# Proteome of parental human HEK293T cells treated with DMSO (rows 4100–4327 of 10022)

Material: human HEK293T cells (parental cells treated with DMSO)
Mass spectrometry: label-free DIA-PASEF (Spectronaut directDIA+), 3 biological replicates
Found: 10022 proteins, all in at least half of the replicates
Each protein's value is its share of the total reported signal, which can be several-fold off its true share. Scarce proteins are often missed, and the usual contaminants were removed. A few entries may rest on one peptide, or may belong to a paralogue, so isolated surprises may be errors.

LPCAT2, Lysophosphatidylcholine acyltransferase 2 [Q7L5N7] [26 ppm]
QRSL1, Glutamyl-tRNA(Gln) amidotransferase subunit A, mitochondrial [Q9H0R6] [26 ppm]
TERF2, Telomeric repeat-binding factor 2 [Q15554] [26 ppm]
ERCC3, General transcription and DNA repair factor IIH helicase/translocase subunit XPB [P19447] [26 ppm]
CDKN2AIP, CDKN2A-interacting protein [Q9NXV6] [26 ppm]
ACAP2, Arf-GAP with coiled-coil, ANK repeat and PH domain-containing protein 2 [Q15057] [26 ppm]
VCPIP1, Deubiquitinating protein VCPIP1 [Q96JH7] [26 ppm]
PHKA1, Phosphorylase b kinase regulatory subunit alpha, skeletal muscle isoform [P46020] [26 ppm]
RIOK3, Serine/threonine-protein kinase RIO3 [O14730] [26 ppm]
RBP1, Retinol-binding protein 1 [P09455] [26 ppm]
RTF2, Replication termination factor 2 [Q9BY42] [26 ppm]
OTUD4, OTU domain-containing protein 4 [Q01804] [26 ppm]
ASPSCR1, Tether containing UBX domain for GLUT4 [Q9BZE9] [26 ppm]
PECR, Peroxisomal trans-2-enoyl-CoA reductase [Q9BY49] [26 ppm]
PDPK1, 3-phosphoinositide-dependent protein kinase 1 [O15530] [26 ppm]
NOPCHAP1, NOP protein chaperone 1 [Q8N5I9] [26 ppm]
FADS1, Acyl-CoA (8-3)-desaturase [O60427] [26 ppm]
VAC14, Protein VAC14 homolog [Q08AM6] [26 ppm]
GOLGA7, Golgin subfamily A member 7 [Q7Z5G4] [26 ppm]
ASPH, Aspartyl/asparaginyl beta-hydroxylase [Q12797] [26 ppm]
BCL7C, B-cell CLL/lymphoma 7 protein family member C [Q8WUZ0] [26 ppm]
CDK5RAP1, Mitochondrial tRNA methylthiotransferase CDK5RAP1 [Q96SZ6] [26 ppm]
NDUFB8, NADH dehydrogenase [ubiquinone] 1 beta subcomplex subunit 8, mitochondrial [O95169] [26 ppm]
SERF2, Small EDRK-rich factor 2 [P84101] [26 ppm]
CARMIL2, Capping protein, Arp2/3 and myosin-I linker protein 2 [Q6F5E8] [26 ppm]
PALS1, Protein PALS1 [Q8N3R9] [25 ppm]
PSRC1, Proline/serine-rich coiled-coil protein 1 [Q6PGN9] [25 ppm]
KIFC1, Kinesin-like protein KIFC1 [Q9BW19] [25 ppm]
PFDN4, Prefoldin subunit 4 [Q9NQP4] [25 ppm]
FIGNL1, Fidgetin-like protein 1 [Q6PIW4] [25 ppm]
SCRN3, Secernin-3 [Q0VDG4] [25 ppm]
UBE2G2, Ubiquitin-conjugating enzyme E2 G2 [P60604] [25 ppm]
PKP2, Plakophilin-2 [Q99959] [25 ppm]
SHCBP1, SHC SH2 domain-binding protein 1 [Q8NEM2] [25 ppm]
HDHD3, Haloacid dehalogenase-like hydrolase domain-containing protein 3 [Q9BSH5] [25 ppm]
UQCC2, Ubiquinol-cytochrome c reductase complex assembly factor 2 [Q9BRT2] [25 ppm]
SHTN1, Shootin-1 [A0MZ66] [25 ppm]
MED4, Mediator of RNA polymerase II transcription subunit 4 [Q9NPJ6] [25 ppm]
PRELID1, PRELI domain-containing protein 1, mitochondrial [Q9Y255] [25 ppm]
ATG5, Autophagy protein 5 [Q9H1Y0] [25 ppm]
GOLGA2, Golgin subfamily A member 2 [Q08379] [25 ppm]
SLMAP, Sarcolemmal membrane-associated protein [Q14BN4] [25 ppm]
UCKL1, Uridine-cytidine kinase-like 1 [Q9NWZ5] [25 ppm]
CUTA, Protein CutA [O60888] [25 ppm]
EYA3, Protein phosphatase EYA3 [Q99504] [25 ppm]
MED12, Mediator of RNA polymerase II transcription subunit 12 [Q93074] [25 ppm]
LAMB1, Laminin subunit beta-1 [P07942] [25 ppm]
PLGRKT, Plasminogen receptor (KT) [Q9HBL7] [25 ppm]
EPHA7, Ephrin type-A receptor 7 [Q15375] [25 ppm]
PTGR2, Prostaglandin reductase 2 [Q8N8N7] [25 ppm]
SMG6, Telomerase-binding protein EST1A [Q86US8] [25 ppm]
INTS14, Integrator complex subunit 14 [Q96SY0] [25 ppm]
USP28, Ubiquitin carboxyl-terminal hydrolase 28 [Q96RU2] [25 ppm]
CDC42BPG, Serine/threonine-protein kinase MRCK gamma [Q6DT37] [25 ppm]
SPNS1, Protein spinster homolog 1 [Q9H2V7] [25 ppm]
PLCB1, 1-phosphatidylinositol 4,5-bisphosphate phosphodiesterase beta-1 [Q9NQ66] [25 ppm]
HOXB9, Homeobox protein Hox-B9 [P17482] [25 ppm]
GTPBP3, 5-taurinomethyluridine-[tRNA] synthase subunit GTPB3, mitochondrial [Q969Y2] [25 ppm]
VPS36, Vacuolar protein-sorting-associated protein 36 [Q86VN1] [25 ppm]
MGAT1, Alpha-1,3-mannosyl-glycoprotein 2-beta-N-acetylglucosaminyltransferase [P26572] [25 ppm]
LSM5, U6 snRNA-associated Sm-like protein LSm5 [Q9Y4Y9] [25 ppm]
MSRB2, Methionine-R-sulfoxide reductase B2, mitochondrial [Q9Y3D2] [25 ppm]
PPIP5K2, Inositol hexakisphosphate and diphosphoinositol-pentakisphosphate kinase 2 [O43314] [25 ppm]
COMMD10, COMM domain-containing protein 10 [Q9Y6G5] [25 ppm]
PINX1, PIN2/TERF1-interacting telomerase inhibitor 1 [Q96BK5] [25 ppm]
BRAP, BRCA1-associated protein [Q7Z569] [25 ppm]
ANKS1A, Ankyrin repeat and SAM domain-containing protein 1A [Q92625] [25 ppm]
CDC7, Cell division cycle 7-related protein kinase [O00311] [25 ppm]
MMS22L, Protein MMS22-like [Q6ZRQ5] [25 ppm]
SMC6, Structural maintenance of chromosomes protein 6 [Q96SB8] [25 ppm]
SULT1A1, Sulfotransferase 1A1 [P50225] [25 ppm]
MAP1A, Microtubule-associated protein 1A [P78559] [25 ppm]
CTNNA2, Catenin alpha-2 [P26232] [25 ppm]
PAGR1, PAXIP1-associated glutamate-rich protein 1 [Q9BTK6] [25 ppm]
STX18, Syntaxin-18 [Q9P2W9] [25 ppm]
SKIL, Ski-like protein [P12757] [25 ppm]
PLXDC2, Plexin domain-containing protein 2 [Q6UX71] [25 ppm]
IFIT5, Interferon-induced protein with tetratricopeptide repeats 5 [Q13325] [25 ppm]
LIN7B, Protein lin-7 homolog B [Q9HAP6] [25 ppm]
RAP2B, Ras-related protein Rap-2b [P61225] [25 ppm]
SLC25A33, Solute carrier family 25 member 33 [Q9BSK2] [25 ppm]
MED24, Mediator of RNA polymerase II transcription subunit 24 [O75448] [25 ppm]
UBR2, E3 ubiquitin-protein ligase UBR2 [Q8IWV8] [25 ppm]
GRB10, Growth factor receptor-bound protein 10 [Q13322] [25 ppm]
HINT2, Adenosine 5'-monophosphoramidase HINT2 [Q9BX68] [25 ppm]
AIF1L, Allograft inflammatory factor 1-like [Q9BQI0] [25 ppm]
SFT2D3, Vesicle transport protein SFT2C [Q587I9] [25 ppm]
PEX5, Peroxisomal targeting signal 1 receptor [P50542] [25 ppm]
LRRFIP2, Leucine-rich repeat flightless-interacting protein 2 [Q9Y608] [25 ppm]
THADA, tRNA (32-2'-O)-methyltransferase regulator THADA [Q6YHU6] [25 ppm]
ZC3H13, Zinc finger CCCH domain-containing protein 13 [Q5T200] [25 ppm]
CLCN3, H(+)/Cl(-) exchange transporter 3 [P51790] [25 ppm]
GRIPAP1, GRIP1-associated protein 1 [Q4V328] [25 ppm]
Q6ZSR9, Uncharacterized protein FLJ45252 [25 ppm]
VPS18, Vacuolar protein sorting-associated protein 18 homolog [Q9P253] [25 ppm]
PPM1B, Protein phosphatase 1B [O75688] [25 ppm]
POLG, DNA polymerase subunit gamma-1 [P54098] [25 ppm]
OIP5, Protein Mis18-beta [O43482] [25 ppm]
TLE4, Transducin-like enhancer protein 4 [Q04727] [25 ppm]
PIGU, GPI-anchor transamidase component PIGU [Q9H490] [25 ppm]
TMEM41B, Transmembrane protein 41B [Q5BJD5] [24 ppm]
RTL8C, Retrotransposon Gag-like protein 8C [A6ZKI3] [24 ppm]
POM121C, Nuclear envelope pore membrane protein POM 121C [A8CG34] [24 ppm]
PCYT2, Ethanolamine-phosphate cytidylyltransferase [Q99447] [24 ppm]
DNAJC17, DnaJ homolog subfamily C member 17 [Q9NVM6] [24 ppm]
DERA, Deoxyribose-phosphate aldolase [Q9Y315] [24 ppm]
CAND2, Cullin-associated NEDD8-dissociated protein 2 [O75155] [24 ppm]
ACOX1, Peroxisomal acyl-coenzyme A oxidase 1 [Q15067] [24 ppm]
EXD2, Exonuclease 3'-5' domain-containing protein 2 [Q9NVH0] [24 ppm]
VIPAS39, Spermatogenesis-defective protein 39 homolog [Q9H9C1] [24 ppm]
TDP1, Tyrosyl-DNA phosphodiesterase 1 [Q9NUW8] [24 ppm]
HPS5, BLOC-2 complex member HPS5 [Q9UPZ3] [24 ppm]
TEDC1, Tubulin epsilon and delta complex protein 1 [Q86SX3] [24 ppm]
CRYZL1, Quinone oxidoreductase-like protein 1 [O95825] [24 ppm]
TMT1A, Thiol S-methyltransferase TMT1A [Q9H8H3] [24 ppm]
KTI12, Protein KTI12 homolog [Q96EK9] [24 ppm]
GTSE1, G2 and S phase-expressed protein 1 [Q9NYZ3] [24 ppm]
ZNF503, Zinc finger protein 503 [Q96F45] [24 ppm]
POLR3H, DNA-directed RNA polymerase III subunit RPC8 [Q9Y535] [24 ppm]
MYO1E, Unconventional myosin-Ie [Q12965] [24 ppm]
MPP2, MAGUK p55 subfamily member 2 [Q14168] [24 ppm]
UBAC1, Ubiquitin-associated domain-containing protein 1 [Q9BSL1] [24 ppm]
RARS2, Probable arginine--tRNA ligase, mitochondrial [Q5T160] [24 ppm]
UBE2A, Ubiquitin-conjugating enzyme E2 A [P49459] [24 ppm]
PRORP, Mitochondrial ribonuclease P catalytic subunit [O15091] [24 ppm]
ASAH1, Acid ceramidase [Q13510] [24 ppm]
PVR, Poliovirus receptor [P15151] [24 ppm]
DSCC1, Sister chromatid cohesion protein DCC1 [Q9BVC3] [24 ppm]
SLC25A19, Mitochondrial thiamine pyrophosphate carrier [Q9HC21] [24 ppm]
BAG5, BAG family molecular chaperone regulator 5 [Q9UL15] [24 ppm]
DUSP12, Dual specificity protein phosphatase 12 [Q9UNI6] [24 ppm]
ATG16L1, Autophagy-related protein 16-1 [Q676U5] [24 ppm]
SLC30A1, Proton-coupled zinc antiporter SLC30A1 [Q9Y6M5] [24 ppm]
NUSAP1, Nucleolar and spindle-associated protein 1 [Q9BXS6] [24 ppm]
ANO10, Anoctamin-10 [Q9NW15] [24 ppm]
RABAC1, Prenylated Rab acceptor protein 1 [Q9UI14] [24 ppm]
YIF1B, Protein YIF1B [Q5BJH7] [24 ppm]
CLIP1, CAP-Gly domain-containing linker protein 1 [P30622] [24 ppm]
STK39, STE20/SPS1-related proline-alanine-rich protein kinase [Q9UEW8] [24 ppm]
GPC4, Glypican-4 [O75487] [24 ppm]
KATNB1, Katanin p80 WD40 repeat-containing subunit B1 [Q9BVA0] [24 ppm]
COL6A1, Collagen alpha-1(VI) chain [P12109] [24 ppm]
BAIAP2L1, BAR/IMD domain-containing adapter protein 2-like 1 [Q9UHR4] [24 ppm]
TRIM65, E3 ubiquitin-protein ligase TRIM65 [Q6PJ69] [24 ppm]
YTHDF1, YTH domain-containing family protein 1 [Q9BYJ9] [24 ppm]
ASS1, Argininosuccinate synthase [P00966] [24 ppm]
TMLHE, Trimethyllysine dioxygenase, mitochondrial [Q9NVH6] [24 ppm]
NEPRO, Nucleolus and neural progenitor protein [Q6NW34] [24 ppm]
TBC1D24, TBC1 domain family member 24 [Q9ULP9] [24 ppm]
MPC1, Mitochondrial pyruvate carrier 1 [Q9Y5U8] [24 ppm]
ASCC1, Activating signal cointegrator 1 complex subunit 1 [Q8N9N2] [24 ppm]
CRELD2, Protein disulfide isomerase CRELD2 [Q6UXH1] [24 ppm]
ABCC1, Multidrug resistance-associated protein 1 [P33527] [24 ppm]
NSRP1, Nuclear speckle splicing regulatory protein 1 [Q9H0G5] [24 ppm]
SLAIN1, SLAIN motif-containing protein 1 [Q8ND83] [24 ppm]
MTMR6, Phosphatidylinositol-3,5-bisphosphate 3-phosphatase MTMR6 [Q9Y217] [24 ppm]
GABARAP, Gamma-aminobutyric acid receptor-associated protein [O95166] [24 ppm]
PARVB, Beta-parvin [Q9HBI1] [24 ppm]
CAP2, Adenylyl cyclase-associated protein 2 [P40123] [24 ppm]
ASF1B, Histone chaperone ASF1B [Q9NVP2] [24 ppm]
COG4, Conserved oligomeric Golgi complex subunit 4 [Q9H9E3] [24 ppm]
POLE2, DNA polymerase epsilon subunit 2 [P56282] [24 ppm]
HOOK1, Protein Hook homolog 1 [Q9UJC3] [24 ppm]
AFG2B, ATPase family gene 2 protein homolog B [Q9BVQ7] [24 ppm]
PON2, Serum paraoxonase/arylesterase 2 [Q15165] [24 ppm]
EMC10, ER membrane protein complex subunit 10 [Q5UCC4] [24 ppm]
IRAK1, Interleukin-1 receptor-associated kinase 1 [P51617] [24 ppm]
HAUS8, HAUS augmin-like complex subunit 8 [Q9BT25] [24 ppm]
USP13, Ubiquitin carboxyl-terminal hydrolase 13 [Q92995] [24 ppm]
KNL1, Outer kinetochore KNL1 complex subunit KNL1 [Q8NG31] [24 ppm]
SACS, Sacsin [Q9NZJ4] [24 ppm]
CDC25C, M-phase inducer phosphatase 3 [P30307] [24 ppm]
VPS13D, Intermembrane lipid transfer protein VPS13D [Q5THJ4] [24 ppm]
TANGO6, Transport and Golgi organization protein 6 homolog [Q9C0B7] [24 ppm]
SPTBN2, Spectrin beta chain, non-erythrocytic 2 [O15020] [24 ppm]
ARHGAP5, Rho GTPase-activating protein 5 [Q13017] [24 ppm]
ACTR6, Actin-related protein 6 [Q9GZN1] [24 ppm]
ENSEMBL:ENSBTAP00000032840, taurus) similar to apolipoprotein B, partial [24 ppm]
SATB1, DNA-binding protein SATB1 [Q01826] [24 ppm]
PCF11, Pre-mRNA cleavage complex 2 protein Pcf11 [O94913] [24 ppm]
CERS6, Ceramide synthase 6 [Q6ZMG9] [24 ppm]
TNPO2, Transportin-2 [O14787] [24 ppm]
YIPF5, Protein YIPF5 [Q969M3] [24 ppm]
WAC, WW domain-containing adapter protein with coiled-coil [Q9BTA9] [24 ppm]
SNUPN, Snurportin-1 [O95149] [24 ppm]
ANAPC10, Anaphase-promoting complex subunit 10 [Q9UM13] [24 ppm]
TPRG1L, Tumor protein p63-regulated gene 1-like protein [Q5T0D9] [24 ppm]
CBX2, Chromobox protein homolog 2 [Q14781] [24 ppm]
IQSEC1, IQ motif and SEC7 domain-containing protein 1 [Q6DN90] [24 ppm]
MCU, Calcium uniporter protein, mitochondrial [Q8NE86] [24 ppm]
MTX3, Metaxin-3 [Q5HYI7] [24 ppm]
MACROD1, ADP-ribose glycohydrolase MACROD1 [Q9BQ69] [24 ppm]
TSEN54, tRNA-splicing endonuclease subunit Sen54 [Q7Z6J9] [24 ppm]
CTU1, Cytoplasmic tRNA 2-thiolation protein 1 [Q7Z7A3] [24 ppm]
AGPAT2, 1-acyl-sn-glycerol-3-phosphate acyltransferase beta [O15120] [23 ppm]
TMEM9, Proton-transporting V-type ATPase complex assembly regulator TMEM9 [Q9P0T7] [23 ppm]
ARID1B, AT-rich interactive domain-containing protein 1B [Q8NFD5] [23 ppm]
DFFB, DNA fragmentation factor subunit beta [O76075] [23 ppm]
VPS41, Vacuolar protein sorting-associated protein 41 homolog [P49754] [23 ppm]
TOM1L1, TOM1-like protein 1 [O75674] [23 ppm]
ZWILCH, Protein zwilch homolog [Q9H900] [23 ppm]
TAF12, Transcription initiation factor TFIID subunit 12 [Q16514] [23 ppm]
TEFM, Transcription elongation factor, mitochondrial [Q96QE5] [23 ppm]
FBRS, Probable fibrosin-1 [Q9HAH7] [23 ppm]
XYLB, Xylulose kinase [O75191] [23 ppm]
GHDC, GH3 domain-containing protein [Q8N2G8] [23 ppm]
BUB1B, Mitotic checkpoint serine/threonine-protein kinase BUB1 beta [O60566] [23 ppm]
NRDE2, Nuclear exosome regulator NRDE2 [Q9H7Z3] [23 ppm]
KIDINS220, Kinase D-interacting substrate of 220 kDa [Q9ULH0] [23 ppm]
SUN2, SUN domain-containing protein 2 [Q9UH99] [23 ppm]
PML, Protein PML [P29590] [23 ppm]
SMG5, Nonsense-mediated mRNA decay factor SMG5 [Q9UPR3] [23 ppm]
KCT2, Keratinocyte-associated transmembrane protein 2 [Q8NC54] [23 ppm]
C2orf49, Ashwin [Q9BVC5] [23 ppm]
NCOR1, Nuclear receptor corepressor 1 [O75376] [23 ppm]
ALG2, Alpha-1,3/1,6-mannosyltransferase ALG2 [Q9H553] [23 ppm]
TDRKH, Tudor and KH domain-containing protein [Q9Y2W6] [23 ppm]
C2CD5, C2 domain-containing protein 5 [Q86YS7] [23 ppm]
EP400, E1A-binding protein p400 [Q96L91] [23 ppm]
EMSY, BRCA2-interacting transcriptional repressor EMSY [Q7Z589] [23 ppm]
MRGBP, MRG/MORF4L-binding protein [Q9NV56] [23 ppm]
CNOT4, CCR4-NOT transcription complex subunit 4 [O95628] [23 ppm]
NSL1, Kinetochore-associated protein NSL1 homolog [Q96IY1] [23 ppm]
GPAT4, Glycerol-3-phosphate acyltransferase 4 [Q86UL3] [23 ppm]
RMND5A, E3 ubiquitin-protein transferase RMND5A [Q9H871] [23 ppm]
PLEKHA5, Pleckstrin homology domain-containing family A member 5 [Q9HAU0] [23 ppm]
XPNPEP3, Xaa-Pro aminopeptidase 3 [Q9NQH7] [23 ppm]
BOD1L1, Biorientation of chromosomes in cell division protein 1-like 1 [Q8NFC6] [23 ppm]